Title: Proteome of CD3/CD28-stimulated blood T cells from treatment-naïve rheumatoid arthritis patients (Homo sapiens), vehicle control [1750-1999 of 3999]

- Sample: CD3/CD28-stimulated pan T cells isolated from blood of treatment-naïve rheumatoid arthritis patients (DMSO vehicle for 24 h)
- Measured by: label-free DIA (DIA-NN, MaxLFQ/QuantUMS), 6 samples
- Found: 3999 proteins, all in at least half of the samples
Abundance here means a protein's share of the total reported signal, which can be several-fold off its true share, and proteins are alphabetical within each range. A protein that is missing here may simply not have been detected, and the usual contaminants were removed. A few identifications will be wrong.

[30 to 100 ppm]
- AAMP (Angio-associated migratory cell protein) [Q13685]
- AATF (Protein AATF) [Q9NY61]
- ABHD10 (Palmitoyl-protein thioesterase ABHD10, mitochondrial) [Q9NUJ1]
- ABHD14B (Putative protein-lysine deacylase ABHD14B) [Q96IU4]
- ACAA1 (3-ketoacyl-CoA thiolase, peroxisomal) [P09110]
- ACAD9 (Complex I assembly factor ACAD9, mitochondrial) [Q9H845]
- ACOT13 (Acyl-coenzyme A thioesterase 13) [Q9NPJ3]
- ACOT7 (Cytosolic acyl coenzyme A thioester hydrolase) [O00154]
- ACOT9 (Acyl-coenzyme A thioesterase 9, mitochondrial) [Q9Y305]
- ACOX1 (Peroxisomal acyl-coenzyme A oxidase 1) [Q15067]
- ACP1 (Low molecular weight phosphotyrosine protein phosphatase) [P24666]
- AGPAT5 (1-acyl-sn-glycerol-3-phosphate acyltransferase epsilon) [Q9NUQ2]
- AGPS (Alkyldihydroxyacetonephosphate synthase, peroxisomal) [O00116]
- AK2 (Adenylate kinase 2, mitochondrial) [P54819]
- AKAP8 (A-kinase anchor protein 8) [O43823]
- AP1S2 (AP-1 complex subunit sigma-2) [P56377]
- AP2A2 (AP-2 complex subunit alpha-2) [O94973]
- AP3B1 (AP-3 complex subunit beta-1) [O00203]
- ARHGAP1 (Rho GTPase-activating protein 1) [Q07960]
- ARHGAP15 (Rho GTPase-activating protein 15) [Q53QZ3]
- ARHGAP17 (Rho GTPase-activating protein 17) [Q68EM7]
- ASL (Argininosuccinate lyase) [P04424]
- ATP2B4 (Plasma membrane calcium-transporting ATPase 4) [P23634]
- BIN1 (Myc box-dependent-interacting protein 1) [O00499]
- BRD4 (Bromodomain-containing protein 4) [O60885]
- C11orf98 (Uncharacterized protein C11orf98) [E9PRG8]
- C8orf33 (UPF0488 protein C8orf33) [Q9H7E9]
- CAMP (Cathelicidin antimicrobial peptide) [P49913]
- CASP8 (Caspase-8) [Q14790]
- CCDC59 (Thyroid transcription factor 1-associated protein 26) [Q9P031]
- CD37 (Leukocyte antigen CD37) [P11049]
- CHMP2B (Charged multivesicular body protein 2b) [Q9UQN3]
- CIAO1 (Probable cytosolic iron-sulfur protein assembly protein CIAO1) [O76071]
- CLEC16A (Protein CLEC16A) [Q2KHT3]
- CNOT1 (CCR4-NOT transcription complex subunit 1) [A5YKK6]
- CNPY3 (Protein canopy homolog 3) [Q9BT09]
- COL1A1 (Collagen alpha-1(I) chain) [P02452]
- COMMD4 (COMM domain-containing protein 4) [Q9H0A8]
- COPS3 (COP9 signalosome complex subunit 3) [Q9UNS2]
- CPSF1 (Cleavage and polyadenylation specificity factor subunit 1) [Q10570]
- CRNKL1 (Crooked neck-like protein 1) [Q9BZJ0]
- CRYBG1 (Beta/gamma crystallin domain-containing protein 1) [Q9Y4K1]
- CSRP1 (Cysteine and glycine-rich protein 1) [P21291]
- CSTF3 (Cleavage stimulation factor subunit 3) [Q12996]
- DCK (Deoxycytidine kinase) [P27707]
- DDRGK1 (DDRGK domain-containing protein 1) [Q96HY6]
- DDX19B (ATP-dependent RNA helicase DDX19B) [Q9UMR2]
- DDX52 (Probable ATP-dependent RNA helicase DDX52) [Q9Y2R4]
- DERL2 (Derlin-2) [Q9GZP9]
- DHX29 (ATP-dependent RNA helicase DHX29) [Q7Z478]
- DHX36 (ATP-dependent DNA/RNA helicase DHX36) [Q9H2U1]
- DIP2B (Disco-interacting protein 2 homolog B) [Q9P265]
- DNAJC13 (DnaJ homolog subfamily C member 13) [O75165]
- DPP9 (Dipeptidyl peptidase 9) [Q86TI2]
- DRG2 (Developmentally-regulated GTP-binding protein 2) [P55039]
- EEFSEC (Selenocysteine-specific elongation factor) [P57772]
- EIF2B5 (Translation initiation factor eIF2B subunit epsilon) [Q13144]
- ELAC2 (Zinc phosphodiesterase ELAC protein 2) [Q9BQ52]
- ELOVL5 (Very long chain fatty acid elongase 5) [Q9NYP7]
- EML2 (Echinoderm microtubule-associated protein-like 2) [O95834]
- EPX (Eosinophil peroxidase) [P11678]
- ERP29 (Endoplasmic reticulum resident protein 29) [P30040]
- ERP44 (Endoplasmic reticulum resident protein 44) [Q9BS26]
- EXOSC10 (Exosome complex component 10) [Q01780]
- EXOSC2 (Exosome complex component RRP4) [Q13868]
- EXOSC6 (Exosome complex component MTR3) [Q5RKV6]
- F11R (Junctional adhesion molecule A) [Q9Y624]
- FAM120B (Constitutive coactivator of peroxisome proliferator-activated receptor gamma) [Q96EK7]
- FAM169A (Soluble lamin-associated protein of 75 kDa) [Q9Y6X4]
- FDFT1 (Squalene synthase) [P37268]
- FECH (Ferrochelatase, mitochondrial) [P22830]
- FIP1L1 (Pre-mRNA 3'-end-processing factor FIP1) [Q6UN15]
- FN1 (Fibronectin) [P02751]
- FN3KRP (Ketosamine-3-kinase) [Q9HA64]
- GABPA (GA-binding protein alpha chain) [Q06546]
- GBP4 (Guanylate-binding protein 4) [Q96PP9]
- GEMIN4 (Gem-associated protein 4) [P57678]
- GEMIN5 (Gem-associated protein 5) [Q8TEQ6]
- GIGYF2 (GRB10-interacting GYF protein 2) [Q6Y7W6]
- GIT2 (ARF GTPase-activating protein GIT2) [Q14161]
- GMDS (GDP-mannose 4,6 dehydratase) [O60547]
- GNAQ (Guanine nucleotide-binding protein G(q) subunit alpha) [P50148]
- GPR171 (G-protein coupled receptor 171) [O14626]
- GPR183 (G-protein coupled receptor 183) [P32249]
- GSDMD (Gasdermin-D) [P57764]
- GTF2F2 (General transcription factor IIF subunit 2) [P13984]
- HAGH (Hydroxyacylglutathione hydrolase, mitochondrial) [Q16775]
- HEXIM1 (Protein HEXIM1) [O94992]
- HSD17B8 ((3R)-3-hydroxyacyl-CoA dehydrogenase) [Q92506]
- IGLL5 (Immunoglobulin lambda-like polypeptide 5) [B9A064]
- IL2RA (Interleukin-2 receptor subunit alpha) [P01589]
- IMP3 (U3 small nucleolar ribonucleoprotein protein IMP3) [Q9NV31]
- ITSN2 (Intersectin-2) [Q9NZM3]
- IVD (Isovaleryl-CoA dehydrogenase, mitochondrial) [P26440]
- JAK3 (Tyrosine-protein kinase JAK3) [P52333]
- KDELR1/KDELR2 (ER lumen protein-retaining receptor 1) [P24390]
- KDSR (3-ketodihydrosphingosine reductase) [Q06136]
- KRAS (GTPase KRas) [P01116]
- KYAT3 (Kynurenine--oxoglutarate transaminase 3) [Q6YP21]
- LACTB (Serine beta-lactamase-like protein LACTB, mitochondrial) [P83111]
- LANCL1 (Glutathione S-transferase LANCL1) [O43813]
- LANCL2 (LanC-like protein 2) [Q9NS86]
- LAS1L (Ribosomal biogenesis protein LAS1L) [Q9Y4W2]
- LLPH (Protein LLP homolog) [Q9BRT6]
- LRCH4 (Leucine-rich repeat and calponin homology domain-containing protein 4) [O75427]
- LSG1 (Large subunit GTPase 1 homolog) [Q9H089]
- LY75 (Lymphocyte antigen 75) [O60449]
- MAOB (Amine oxidase [flavin-containing] B) [P27338]
- MAP1S (Microtubule-associated protein 1S) [Q66K74]
- MAP2K6 (Dual specificity mitogen-activated protein kinase kinase 6) [P52564]
- MAT2B (Methionine adenosyltransferase 2 subunit beta) [Q9NZL9]
- MBOAT7 (Membrane-bound acylglycerophosphatidylinositol O-acyltransferase MBOAT7) [Q96N66]
- MPHOSPH10 (U3 small nucleolar ribonucleoprotein protein MPP10) [O00566]
- MRE11 (Double-strand break repair protein MRE11) [P49959]
- MRPL22 (Large ribosomal subunit protein uL22m) [Q9NWU5]
- MVD (Diphosphomevalonate decarboxylase) [P53602]
- MX1 (Interferon-induced GTP-binding protein Mx1) [P20591]
- MYG1 (MYG1 exonuclease) [Q9HB07]
- NAA10 (N-alpha-acetyltransferase 10) [P41227]
- NDUFA13 (NADH dehydrogenase [ubiquinone] 1 alpha subcomplex subunit 13) [Q9P0J0]
- NDUFS3 (NADH dehydrogenase [ubiquinone] iron-sulfur protein 3, mitochondrial) [O75489]
- NEK9 (Serine/threonine-protein kinase Nek9) [Q8TD19]
- NEMF (Ribosome quality control complex subunit NEMF) [O60524]
- NIT2 (Omega-amidase NIT2) [Q9NQR4]
- NOB1 (RNA-binding protein NOB1) [Q9ULX3]
- NOL10 (Nucleolar protein 10) [Q9BSC4]
- NOL9 (Polynucleotide 5'-hydroxyl-kinase NOL9) [Q5SY16]
- NOMO1 (BOS complex subunit NOMO1) [Q15155]
- NOP53 (Ribosome biogenesis protein NOP53) [Q9NZM5]
- NPM3 (Nucleoplasmin-3) [O75607]
- NRBP1 (Nuclear receptor-binding protein) [Q9UHY1]
- NT5C2 (Cytosolic purine 5'-nucleotidase) [P49902]
- NTPCR (Cancer-related nucleoside-triphosphatase) [Q9BSD7]
- NUDT21 (Cleavage and polyadenylation specificity factor subunit 5) [O43809]
- NUP155 (Nuclear pore complex protein Nup155) [O75694]
- NUP88 (Nuclear pore complex protein Nup88) [Q99567]
- OCIAD1 (OCIA domain-containing protein 1) [Q9NX40]
- OGFR (Opioid growth factor receptor) [Q9NZT2]
- OGT (UDP-N-acetylglucosamine--peptide N-acetylglucosaminyltransferase 110 kDa subunit) [O15294]
- PCID2 (PCI domain-containing protein 2) [Q5JVF3]
- PDCD4 (Programmed cell death protein 4) [Q53EL6]
- PDCL3 (Phosducin-like protein 3) [Q9H2J4]
- PDE12 (2',5'-phosphodiesterase 12) [Q6L8Q7]
- PDS5B (Sister chromatid cohesion protein PDS5 homolog B) [Q9NTI5]
- PDXK (Pyridoxal kinase) [O00764]
- PELP1 (Proline-, glutamic acid- and leucine-rich protein 1) [Q8IZL8]
- PFKM (ATP-dependent 6-phosphofructokinase, muscle type) [P08237]
- PIK3R1 (Phosphatidylinositol 3-kinase regulatory subunit alpha) [P27986]
- PITHD1 (PITH domain-containing protein 1) [Q9GZP4]
- PITPNA (Phosphatidylinositol transfer protein alpha isoform) [Q00169]
- PKN1 (Serine/threonine-protein kinase N1) [Q16512]
- POR (NADPH--cytochrome P450 reductase) [P16435]
- PPM1A (Protein phosphatase 1A) [P35813]
- PPM1F (Protein phosphatase 1F) [P49593]
- PRDX5 (Peroxiredoxin-5, mitochondrial) [P30044]
- PREB (Guanine nucleotide-exchange factor SEC12) [Q9HCU5]
- PREP (Prolyl endopeptidase) [P48147]
- PRIM1 (DNA primase small subunit) [P49642]
- PRKACA (cAMP-dependent protein kinase catalytic subunit alpha) [P17612]
- PRKRA (Interferon-inducible double-stranded RNA-dependent protein kinase activator A) [O75569]
- PRPF4 (U4/U6 small nuclear ribonucleoprotein Prp4) [O43172]
- PSMB2 (Proteasome subunit beta type-2) [P49721]
- PSMD13 (26S proteasome non-ATPase regulatory subunit 13) [Q9UNM6]
- PTPN11 (Tyrosine-protein phosphatase non-receptor type 11) [Q06124]
- PUS1 (Pseudouridylate synthase 1 homolog) [Q9Y606]
- PWP2 (Periodic tryptophan protein 2 homolog) [Q15269]
- RASGRP2 (RAS guanyl-releasing protein 2) [Q7LDG7]
- RBM19 (Probable RNA-binding protein 19) [Q9Y4C8]
- RBM34 (RNA-binding protein 34) [P42696]
- RBX1 (E3 ubiquitin-protein ligase RBX1) [P62877]
- RCL1 (RNA 3'-terminal phosphate cyclase-like protein) [Q9Y2P8]
- RFC2 (Replication factor C subunit 2) [P35250]
- RFTN1 (Raftlin) [Q14699]
- RIC8A (Chaperone Ric-8A) [Q9NPQ8]
- RIOK1 (Serine/threonine-protein kinase RIO1) [Q9BRS2]
- RNMT (mRNA cap guanine-N(7) methyltransferase) [O43148]
- ROCK1 (Rho-associated protein kinase 1) [Q13464]
- RPA2 (Replication protein A 32 kDa subunit) [P15927]
- RPAP3 (RNA polymerase II-associated protein 3) [Q9H6T3]
- RRP15 (RRP15-like protein) [Q9Y3B9]
- RTCA (RNA 3'-terminal phosphate cyclase) [O00442]
- RTF2 (Replication termination factor 2) [Q9BY42]
- S100A11 (Protein S100-A11) [P31949]
- SAMSN1 (SAM domain-containing protein SAMSN-1) [Q9NSI8]
- SCCPDH (Saccharopine dehydrogenase-like oxidoreductase) [Q8NBX0]
- SEPTIN11 (Septin-11) [Q9NVA2]
- SFXN3 (Sideroflexin-3) [Q9BWM7]
- SIN3A (Paired amphipathic helix protein Sin3a) [Q96ST3]
- SKIC3 (Superkiller complex protein 3) [Q6PGP7]
- SLC25A12 (Electrogenic aspartate/glutamate antiporter SLC25A12, mitochondrial) [O75746]
- SLC39A14 (Metal cation symporter ZIP14) [Q15043]
- SMARCC1 (SWI/SNF complex subunit SMARCC1) [Q92922]
- SMARCD2 (SWI/SNF-related matrix-associated actin-dependent regulator of chromatin subfamily D member 2) [Q92925]
- SNRNP27 (U4/U6.U5 small nuclear ribonucleoprotein 27 kDa protein) [Q8WVK2]
- SOD2 (Superoxide dismutase [Mn], mitochondrial) [P04179]
- SP110 (Sp110 nuclear body protein) [Q9HB58]
- SPATA13 (Spermatogenesis-associated protein 13) [Q96N96]
- SPTA1 (Spectrin alpha chain, erythrocytic 1) [P02549]
- SRCAP (Helicase SRCAP) [Q6ZRS2]
- STAU1 (Double-stranded RNA-binding protein Staufen homolog 1) [O95793]
- STING1 (Stimulator of interferon genes protein) [Q86WV6]
- STMN1 (Stathmin) [P16949]
- STX11 (Syntaxin-11) [O75558]
- STXBP3 (Syntaxin-binding protein 3) [O00186]
- TAPBPL (Tapasin-related protein) [Q9BX59]
- THOC6 (THO complex subunit 6) [Q86W42]
- THOP1 (Thimet oligopeptidase) [P52888]
- TIAM1 (Rho guanine nucleotide exchange factor TIAM1) [Q13009]
- TIMM50 (Mitochondrial import inner membrane translocase subunit TIM50) [Q3ZCQ8]
- TKFC (Triokinase/FMN cyclase) [Q3LXA3]
- TM9SF3 (Transmembrane 9 superfamily member 3) [Q9HD45]
- TMCO1 (Calcium load-activated calcium channel) [Q9UM00]
- TMEM30A (Cell cycle control protein 50A) [Q9NV96]
- TRIP12 (E3 ubiquitin-protein ligase TRIP12) [Q14669]
- TST (Thiosulfate sulfurtransferase) [Q16762]
- TTC27 (Tetratricopeptide repeat protein 27) [Q6P3X3]
- TTLL12 (Tubulin--tyrosine ligase-like protein 12) [Q14166]
- TXNDC5 (Thioredoxin domain-containing protein 5) [Q8NBS9]
- UBA5 (Ubiquitin-like modifier-activating enzyme 5) [Q9GZZ9]
- UBAP2 (Ubiquitin-associated protein 2) [Q5T6F2]
- UBE2S (Ubiquitin-conjugating enzyme E2 S) [Q16763]
- UBE3A (Ubiquitin-protein ligase E3A) [Q05086]
- UBL5 (Ubiquitin-like protein 5) [Q9BZL1]
- UFD1 (Ubiquitin recognition factor in ER-associated degradation protein 1) [Q92890]
- UFL1 (E3 UFM1-protein ligase 1) [O94874]
- UQCRQ (Cytochrome b-c1 complex subunit 8) [O14949]
- USP10 (Ubiquitin carboxyl-terminal hydrolase 10) [Q14694]
- UTP11 (Probable U3 small nucleolar RNA-associated protein 11) [Q9Y3A2]
- UTP14A (U3 small nucleolar RNA-associated protein 14 homolog A) [Q9BVJ6]
- UTP15 (U3 small nucleolar RNA-associated protein 15 homolog) [Q8TED0]
- UTP6 (U3 small nucleolar RNA-associated protein 6 homolog) [Q9NYH9]
- VAMP8 (Vesicle-associated membrane protein 8) [Q9BV40]
- VCPIP1 (Deubiquitinating protein VCPIP1) [Q96JH7]
- VEZF1 (Vascular endothelial zinc finger 1) [Q14119]
- VPS13C (Intermembrane lipid transfer protein VPS13C) [Q709C8]
- VPS16 (Vacuolar protein sorting-associated protein 16 homolog) [Q9H269]
- VPS29 (Vacuolar protein sorting-associated protein 29) [Q9UBQ0]
- WDR18 (WD repeat-containing protein 18) [Q9BV38]
- WDR37 (WD repeat-containing protein 37) [Q9Y2I8]
- WDR46 (WD repeat-containing protein 46) [O15213]
- WDR5 (WD repeat-containing protein 5) [P61964]
- WDR82 (WD repeat-containing protein 82) [Q6UXN9]
- XAB2 (Pre-mRNA-splicing factor SYF1) [Q9HCS7]
- XPO7 (Exportin-7) [Q9UIA9]
- YARS2 (Tyrosine--tRNA ligase, mitochondrial) [Q9Y2Z4]
- YTHDF3 (YTH domain-containing family protein 3) [Q7Z739]
- ZMAT2 (Zinc finger matrin-type protein 2) [Q96NC0]
- ZNF512 (Zinc finger protein 512) [Q96ME7]
- ZNF830 (Zinc finger protein 830) [Q96NB3]
- ZW10 (Centromere/kinetochore protein zw10 homolog) [O43264]